## Gallus gallus PANK4 4'-phosphopantetheine phosphatase

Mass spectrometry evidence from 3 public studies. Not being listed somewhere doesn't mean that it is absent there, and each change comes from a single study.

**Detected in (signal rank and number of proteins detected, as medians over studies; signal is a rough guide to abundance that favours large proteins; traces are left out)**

bursa of Fabricius (Gallus gallus with Reticuloendotheliosis virus): rank 2600 of 5600 (1 study)
DT40 cells: rank 3000 of 6100 (1 study)

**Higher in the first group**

day 15 vs day 1 of chondrogenic culture [chondrogenic micromass cultures from chicken embryonic limb bud chondroprogenitor cells]: 2-fold (n=3)
day 6 vs day 1 of chondrogenic culture [chondrogenic micromass cultures from chicken embryonic limb bud chondroprogenitor cells]: 2-fold (n=3)